Macaca fascicularis CAMSAP2 Calmodulin regulated spectrin associated protein family member 2

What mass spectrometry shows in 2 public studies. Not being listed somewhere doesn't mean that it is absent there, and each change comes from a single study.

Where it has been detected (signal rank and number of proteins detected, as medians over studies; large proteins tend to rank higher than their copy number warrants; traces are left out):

- cerebral cortex  no. 810 of 5300 (1 study)
- spinal cord  no. 1700 of 5200 (1 study)

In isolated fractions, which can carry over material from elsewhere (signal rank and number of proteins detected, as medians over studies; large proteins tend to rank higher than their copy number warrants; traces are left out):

- cerebral cortex, synaptosomes  no. 2200 of 7900 (1 study)